**MRPL27 – Mitochondrial ribosomal protein L27 in Gallus gallus**

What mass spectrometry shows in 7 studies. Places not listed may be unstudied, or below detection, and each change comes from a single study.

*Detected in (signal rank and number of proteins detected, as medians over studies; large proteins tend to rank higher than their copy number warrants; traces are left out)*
  liver; #1500 of 5300 (1 study)
  chondrogenic micromass culture; #1700 of 5900 (1 study)
  midbrain; #2300 of 5800 (1 study)
  bursa of Fabricius (Gallus gallus with Reticuloendotheliosis virus); #2600 of 5600 (1 study)
  DT40 cells; #2800 of 5100 (2 studies, 2600 to 2900)

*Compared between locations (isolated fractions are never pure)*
  migrasomes (trypsin) vs cell body — Gallus gallus embryo cells — 1.7× higher (n=2)